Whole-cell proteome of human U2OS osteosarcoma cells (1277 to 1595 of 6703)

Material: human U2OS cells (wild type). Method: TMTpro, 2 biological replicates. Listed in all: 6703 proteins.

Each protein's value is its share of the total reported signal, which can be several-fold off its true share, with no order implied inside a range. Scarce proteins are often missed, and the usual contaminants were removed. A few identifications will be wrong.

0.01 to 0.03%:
* ABCB7 (Iron-sulfur clusters transporter ABCB7, mitochondrial)
* ACADM (Medium-chain specific acyl-CoA dehydrogenase, mitochondrial)
* ACSL1 (Long-chain-fatty-acid--CoA ligase 1)
* ACTR10 (Actin-related protein 10)
* ADNP (Activity-dependent neuroprotector homeobox protein)
* AGL (Glycogen debranching enzyme)
* AHSA1 (Activator of 90 kDa heat shock protein ATPase homolog 1)
* AIFM1 (Apoptosis-inducing factor 1, mitochondrial)
* AK3 (GTP:AMP phosphotransferase AK3, mitochondrial)
* AK4 (Adenylate kinase 4, mitochondrial)
* ALDH4A1 (Delta-1-pyrroline-5-carboxylate dehydrogenase, mitochondrial)
* ALDH6A1 (Methylmalonate-semialdehyde/malonate-semialdehyde dehydrogenase [acylating], mitochondrial)
* ANXA4 (Annexin A4)
* ANXA7 (Annexin A7)
* ANXA8L1 (Annexin A8-like protein 1)
* AP1M1 (AP-1 complex subunit mu-1)
* APOBEC3B (DNA dC->dU-editing enzyme APOBEC-3B)
* APOL2 (Apolipoprotein L2)
* APOOL (MICOS complex subunit MIC27)
* APP (Amyloid-beta precursor protein)
* ARF4 (ADP-ribosylation factor 4)
* ARFGEF2 (Brefeldin A-inhibited guanine nucleotide-exchange protein 2)
* ARHGAP35 (Rho GTPase-activating protein 35)
* ARID1A (AT-rich interactive domain-containing protein 1A)
* ARID2 (AT-rich interactive domain-containing protein 2)
* ARL2 (ADP-ribosylation factor-like protein 2)
* ARPC4 (Actin-related protein 2/3 complex subunit 4)
* ASCC3 (Activating signal cointegrator 1 complex subunit 3)
* ATG7 (Ubiquitin-like modifier-activating enzyme ATG7)
* ATM (Serine-protein kinase ATM)
* ATP1B1 (Sodium/potassium-transporting ATPase subunit beta-1)
* ATP6V0D1 (V-type proton ATPase subunit d 1)
* ATP6V1B2 (V-type proton ATPase subunit B, brain isoform)
* ATXN10 (Ataxin-10)
* BAG3 (BAG family molecular chaperone regulator 3)
* BCAM (Basal cell adhesion molecule)
* BMS1 (Ribosome biogenesis protein BMS1 homolog)
* BTF3 (Transcription factor BTF3)
* BZW2 (eIF5-mimic protein 1)
* C1QBP (Complement component 1 Q subcomponent-binding protein, mitochondrial)
* CADM1 (Cell adhesion molecule 1)
* CAMK2D (Calcium/calmodulin-dependent protein kinase type II subunit delta)
* CANT1 (Soluble calcium-activated nucleotidase 1)
* CAV1 (Caveolin-1)
* CBR1 (Carbonyl reductase [NADPH] 1)
* CBX1 (Chromobox protein homolog 1)
* CCAR1 (Cell division cycle and apoptosis regulator protein 1)
* CCDC22 (Coiled-coil domain-containing protein 22)
* CD151 (CD151 antigen)
* CDK9 (Cyclin-dependent kinase 9)
* CDV3 (Protein CDV3 homolog)
* CHERP (Calcium homeostasis endoplasmic reticulum protein)
* CLINT1 (Clathrin interactor 1)
* CLTA (Clathrin light chain A)
* CLU (Clusterin)
* CMAS (N-acylneuraminate cytidylyltransferase)
* CMSS1 (Protein CMSS1)
* CMTR1 (Cap-specific mRNA (nucleoside-2'-O-)-methyltransferase 1)
* CNNM3 (Metal transporter CNNM3)
* COG4 (Conserved oligomeric Golgi complex subunit 4)
* COL1A1 (Collagen alpha-1(I) chain)
* COPG2 (Coatomer subunit gamma-2)
* COPS2 (COP9 signalosome complex subunit 2)
* COPS5 (COP9 signalosome complex subunit 5)
* COX4I1 (Cytochrome c oxidase subunit 4 isoform 1, mitochondrial)
* CPNE2 (Copine-2)
* CPNE3 (Copine-3)
* CSNK2A1 (Casein kinase II subunit alpha)
* CSNK2A2 (Casein kinase II subunit alpha')
* CSRP2 (Cysteine and glycine-rich protein 2)
* CUL1 (Cullin-1)
* CUTA (Protein CutA)
* DAB2 (Disabled homolog 2)
* DARS2 (Aspartate--tRNA ligase, mitochondrial)
* DCTN3 (Dynactin subunit 3)
* DCTN4 (Dynactin subunit 4)
* DDAH1 (N(G),N(G)-dimethylarginine dimethylaminohydrolase 1)
* DHRS7 (Dehydrogenase/reductase SDR family member 7)
* DHX16 (Pre-mRNA-splicing factor ATP-dependent RNA helicase DHX16)
* DLGAP5 (Disks large-associated protein 5)
* DNAAF5 (Dynein axonemal assembly factor 5)
* DNAJB4 (DnaJ homolog subfamily B member 4)
* DNAJC10 (DnaJ homolog subfamily C member 10)
* DRG1 (Developmentally-regulated GTP-binding protein 1)
* EHBP1L1 (EH domain-binding protein 1-like protein 1)
* EIF2AK4 (eIF-2-alpha kinase GCN2)
* EIF2D (Eukaryotic translation initiation factor 2D)
* EIF6 (Eukaryotic translation initiation factor 6)
* ELAVL1 (ELAV-like protein 1)
* EMG1 (Ribosomal RNA small subunit methyltransferase NEP1)
* ENO2 (Gamma-enolase)
* ENSEMBL:ENSBTAP00000032840 ((Bos taurus) similar to apolipoprotein B, partial)
* EP400 (E1A-binding protein p400)
* EPS8L2 (Epidermal growth factor receptor kinase substrate 8-like protein 2)
* ERCC6L (DNA excision repair protein ERCC-6-like)
* ERP44 (Endoplasmic reticulum resident protein 44)
* ESF1 (ESF1 homolog)
* ETFA (Electron transfer flavoprotein subunit alpha, mitochondrial)
* EXOC2 (Exocyst complex component 2)
* EXOC4 (Exocyst complex component 4)
* FADS2 (Acyl-CoA 6-desaturase)
* FAH (Fumarylacetoacetase)
* FASTKD2 (FAST kinase domain-containing protein 2, mitochondrial)
* FKBP9 (Peptidyl-prolyl cis-trans isomerase FKBP9)
* GALNT16 (Polypeptide N-acetylgalactosaminyltransferase 16)
* GAPVD1 (GTPase-activating protein and VPS9 domain-containing protein 1)
* GET3 (ATPase GET3)
* GFM1 (Elongation factor G, mitochondrial)
* GFUS (GDP-L-fucose synthase)
* GINS3 (DNA replication complex GINS protein PSF3)
* GLYR1 (Cytokine-like nuclear factor N-PAC)
* GNAS (Guanine nucleotide-binding protein G(s) subunit alpha isoforms XLas)
* GNL3L (Guanine nucleotide-binding protein-like 3-like protein)
* GNPDA1 (Glucosamine-6-phosphate deaminase 1)
* GPT2 (Alanine aminotransferase 2)
* GRB2 (Growth factor receptor-bound protein 2)
* GSR (Glutathione reductase, mitochondrial)
* GSTK1 (Glutathione S-transferase kappa 1)
* GTF2E1 (General transcription factor IIE subunit 1)
* GTF2F2 (General transcription factor IIF subunit 2)
* GTPBP10 (GTP-binding protein 10)
* HACD3 (Very-long-chain (3R)-3-hydroxyacyl-CoA dehydratase 3)
* HARS1 (Histidine--tRNA ligase, cytoplasmic)
* HBS1L (HBS1-like protein)
* HEATR5B (HEAT repeat-containing protein 5B)
* HECTD1 (E3 ubiquitin-protein ligase HECTD1)
* HGS (Hepatocyte growth factor-regulated tyrosine kinase substrate)
* HIBCH (3-hydroxyisobutyryl-CoA hydrolase, mitochondrial)
* HK2 (Hexokinase-2)
* HMGA1 (High mobility group protein HMG-I/HMG-Y)
* HMGB1 (High mobility group protein B1)
* HMOX2 (Heme oxygenase 2)
* HNRNPA0 (Heterogeneous nuclear ribonucleoprotein A0)
* HNRNPAB (Heterogeneous nuclear ribonucleoprotein A/B)
* HSPA12A (Heat shock 70 kDa protein 12A)
* HSPA13 (Heat shock 70 kDa protein 13)
* HTT (Huntingtin)
* IDH3A (Isocitrate dehydrogenase [NAD] subunit alpha, mitochondrial)
* IMPA1 (Inositol monophosphatase 1)
* INTS3 (Integrator complex subunit 3)
* ITPA (Inosine triphosphate pyrophosphatase)
* JPT2 (Jupiter microtubule associated homolog 2)
* JUP (Junction plakoglobin)
* KDM3B (Lysine-specific demethylase 3B)
* KHSRP (Far upstream element-binding protein 2)
* L1CAM (Neural cell adhesion molecule L1)
* L2HGDH (L-2-hydroxyglutarate dehydrogenase, mitochondrial)
* LAMB2 (Laminin subunit beta-2)
* LAS1L (Ribosomal biogenesis protein LAS1L)
* LMAN1 (Protein ERGIC-53)
* LMAN2 (Vesicular integral-membrane protein VIP36)
* LONP1 (Lon protease homolog, mitochondrial)
* LRRFIP1 (Leucine-rich repeat flightless-interacting protein 1)
* LSG1 (Large subunit GTPase 1 homolog)
* LZIC (Protein LZIC)
* LZTFL1 (Leucine zipper transcription factor-like protein 1)
* MAD1L1 (Mitotic spindle assembly checkpoint protein MAD1)
* MAGEC1 (Melanoma-associated antigen C1)
* MAIP1 (m-AAA protease-interacting protein 1, mitochondrial)
* MAP2K1 (Dual specificity mitogen-activated protein kinase kinase 1)
* MAPK14 (Mitogen-activated protein kinase 14)
* MAT2B (Methionine adenosyltransferase 2 subunit beta)
* MCCC2 (Methylcrotonoyl-CoA carboxylase beta chain, mitochondrial)
* MCU (Calcium uniporter protein, mitochondrial)
* MED12 (Mediator of RNA polymerase II transcription subunit 12)
* MESD (LRP chaperone MESD)
* MMS19 (MMS19 nucleotide excision repair protein homolog)
* MON2 (Protein MON2 homolog)
* MRPL40 (Large ribosomal subunit protein mL40)
* MRPL49 (Large ribosomal subunit protein mL49)
* MRPS9 (Small ribosomal subunit protein uS9m)
* MRTO4 (mRNA turnover protein 4 homolog)
* MTDH (Protein LYRIC)
* MTMR2 (Phosphatidylinositol-3,5-bisphosphate 3-phosphatase MTMR2)
* MYH14 (Myosin-14)
* MYO1D (Unconventional myosin-Id)
* MYO1E (Unconventional myosin-Ie)
* NAA25 (N-alpha-acetyltransferase 25, NatB auxiliary subunit)
* NAA35 (N-alpha-acetyltransferase 35, NatC auxiliary subunit)
* NAE1 (NEDD8-activating enzyme E1 regulatory subunit)
* NAPG (Gamma-soluble NSF attachment protein)
* NBAS (NBAS subunit of NRZ tethering complex)
* NDUFA4 (Cytochrome c oxidase subunit NDUFA4)
* NDUFS3 (NADH dehydrogenase [ubiquinone] iron-sulfur protein 3, mitochondrial)
* NEDD4 (E3 ubiquitin-protein ligase NEDD4)
* NHLRC2 (NHL repeat-containing protein 2)
* NIBAN2 (Protein Niban 2)
* NIFK (MKI67 FHA domain-interacting nucleolar phosphoprotein)
* NME1 (Nucleoside diphosphate kinase A)
* NOC4L (Nucleolar complex protein 4 homolog)
* NOP2 (28S rRNA (cytosine(4447)-C(5))-methyltransferase)
* NRBP1 (Nuclear receptor-binding protein)
* NTM (Neurotrimin)
* NUCB2 (Nucleobindin-2)
* NUDCD3 (NudC domain-containing protein 3)
* NUP188 (Nucleoporin NUP188)
* NUP62 (Nuclear pore glycoprotein p62)
* NUP85 (Nuclear pore complex protein Nup85)
* OSBPL10 (Oxysterol-binding protein-related protein 10)
* PAK1IP1 (p21-activated protein kinase-interacting protein 1)
* PARP2 (Poly [ADP-ribose] polymerase 2)
* PARVG (Gamma-parvin)
* PCBP2 (Poly(rC)-binding protein 2)
* PDCD5 (Programmed cell death protein 5)
* PDHX (Pyruvate dehydrogenase protein X component, mitochondrial)
* PEPD (Xaa-Pro dipeptidase)
* PES1 (Pescadillo homolog)
* PFDN1 (Prefoldin subunit 1)
* PFDN2 (Prefoldin subunit 2)
* PGLS (6-phosphogluconolactonase)
* PGM2L1 (Glucose 1,6-bisphosphate synthase)
* PGM3 (Phosphoacetylglucosamine mutase)
* PI4KA (Phosphatidylinositol 4-kinase alpha)
* PIK3C3 (Phosphatidylinositol 3-kinase catalytic subunit type 3)
* PMM1 (Phosphomannomutase 1)
* PMM2 (Phosphomannomutase 2)
* PMPCA (Mitochondrial-processing peptidase subunit alpha)
* PMPCB (Mitochondrial-processing peptidase subunit beta)
* POFUT1 (GDP-fucose protein O-fucosyltransferase 1)
* POLA1 (DNA polymerase alpha catalytic subunit)
* POLE (DNA polymerase epsilon catalytic subunit A)
* PPM1A (Protein phosphatase 1A)
* PPP2R5D (Serine/threonine-protein phosphatase 2A 56 kDa regulatory subunit delta isoform)
* PPP3CA (Protein phosphatase 3 catalytic subunit alpha)
* PPP4R3B (Serine/threonine-protein phosphatase 4 regulatory subunit 3B)
* PRCP (Lysosomal Pro-X carboxypeptidase)
* PRIM1 (DNA primase small subunit)
* PRKAG1 (5'-AMP-activated protein kinase subunit gamma-1)
* PRPF40B (Pre-mRNA-processing factor 40 homolog B)
* PSMA3 (Proteasome subunit alpha type-3)
* PSMD14 (26S proteasome non-ATPase regulatory subunit 14)
* PSME2 (Proteasome activator complex subunit 2)
* PTCD3 (Small ribosomal subunit protein mS39)
* PTGES3 (Prostaglandin E synthase 3)
* QKI (KH domain-containing RNA-binding protein QKI)
* RAB21 (Ras-related protein Rab-21)
* RAB5C (Ras-related protein Rab-5C)
* RACGAP1 (Rac GTPase-activating protein 1)
* RAE1 (mRNA export factor RAE1)
* RANBP1 (Ran-specific GTPase-activating protein)
* RBM12B (RNA-binding protein 12B)
* RBMX (RNA-binding motif protein, X chromosome)
* RFC3 (Replication factor C subunit 3)
* RIC8A (Chaperone Ric-8A)
* RNF40 (E3 ubiquitin-protein ligase BRE1B)
* RPL21 (Large ribosomal subunit protein eL21)
* RPL22 (Large ribosomal subunit protein eL22)
* RPL27A (Large ribosomal subunit protein uL15)
* RPL32 (Large ribosomal subunit protein eL32)
* RPL34 (Large ribosomal subunit protein eL34)
* RPL7L1 (Ribosomal protein uL30-like)
* RPRD1B (Regulation of nuclear pre-mRNA domain-containing protein 1B)
* RRP1B (Ribosomal RNA processing protein 1 homolog B)
* RTF1 (RNA polymerase-associated protein RTF1 homolog)
* SAAL1 (Protein SAAL1)
* SARNP (SAP domain-containing ribonucleoprotein)
* SBF1 (Myotubularin-related protein 5)
* SBNO1 (Protein strawberry notch homolog 1)
* SDHA (Succinate dehydrogenase [ubiquinone] flavoprotein subunit, mitochondrial)
* SH3BP4 (SH3 domain-binding protein 4)
* SH3GLB1 (Endophilin-B1)
* SKIC8 (Superkiller complex protein 8)
* SLC27A4 (Long-chain fatty acid transport protein 4)
* SLC30A1 (Proton-coupled zinc antiporter SLC30A1)
* SLIRP (SRA stem-loop-interacting RNA-binding protein, mitochondrial)
* SMARCA1 (SWI/SNF-related matrix-associated actin-dependent regulator of chromatin subfamily A member 1)
* SMARCE1 (SWI/SNF-related matrix-associated actin-dependent regulator of chromatin subfamily E member 1)
* SMG1 (Serine/threonine-protein kinase SMG1)
* SMS (Spermine synthase)
* SMU1 (WD40 repeat-containing protein SMU1)
* SNRPD2 (Small nuclear ribonucleoprotein Sm D2)
* SNX2 (Sorting nexin-2)
* SNX9 (Sorting nexin-9)
* SOD2 (Superoxide dismutase [Mn], mitochondrial)
* SPR (Sepiapterin reductase)
* SQLE (Squalene monooxygenase)
* SRPRB (Signal recognition particle receptor subunit beta)
* SRSF9 (Serine/arginine-rich splicing factor 9)
* STAT2 (Signal transducer and activator of transcription 2)
* STAU2 (Double-stranded RNA-binding protein Staufen homolog 2)
* STIM1 (Stromal interaction molecule 1)
* SUMF2 (Inactive C-alpha-formylglycine-generating enzyme 2)
* SURF4 (Surfeit locus protein 4)
* SVIL (Supervillin)
* TCERG1 (Transcription elongation regulator 1)
* THOC1 (THO complex subunit 1)
* TKFC (Triokinase/FMN cyclase)
* TM9SF3 (Transmembrane 9 superfamily member 3)
* TMEM65 (Transmembrane protein 65)
* TMTC3 (Protein O-mannosyl-transferase TMTC3)
* TMX1 (Thioredoxin-related transmembrane protein 1)
* TOMM40 (Mitochondrial import receptor subunit TOM40 homolog)
* TRIM25 (E3 ubiquitin/ISG15 ligase TRIM25)
* TRMT5 (tRNA (guanine(37)-N(1))-methyltransferase)
* TWF1 (Twinfilin-1)
* TYMS (Thymidylate synthase)
* U2SURP (U2 snRNP-associated SURP motif-containing protein)
* UACA (Uveal autoantigen with coiled-coil domains and ankyrin repeats)
* UBE3A (Ubiquitin-protein ligase E3A)
* UBLCP1 (Ubiquitin-like domain-containing CTD phosphatase 1)
* UMPS (Uridine 5'-monophosphate synthase)
* UQCRC1 (Cytochrome b-c1 complex subunit 1, mitochondrial)
* URB1 (Nucleolar pre-ribosomal-associated protein 1)
* UROD (Uroporphyrinogen decarboxylase)
* USP10 (Ubiquitin carboxyl-terminal hydrolase 10)
* USP34 (Ubiquitin carboxyl-terminal hydrolase 34)
* USP39 (Ubiquitin carboxyl-terminal hydrolase 39)
* UTP15 (U3 small nucleolar RNA-associated protein 15 homolog)
* VAC14 (Protein VAC14 homolog)
* VAPB (Vesicle-associated membrane protein-associated protein B/C)
* VIRMA (Protein virilizer homolog)
* WBP11 (WW domain-binding protein 11)
* WDHD1 (WD repeat and HMG-box DNA-binding protein 1)
* WDR33 (pre-mRNA 3' end processing protein WDR33)
* WDR44 (WD repeat-containing protein 44)
* WNK1 (Serine/threonine-protein kinase WNK1)
* ZMPSTE24 (CAAX prenyl protease 1 homolog)
* ZMYM3 (Zinc finger MYM-type protein 3)
* ZNF185 (Zinc finger protein 185)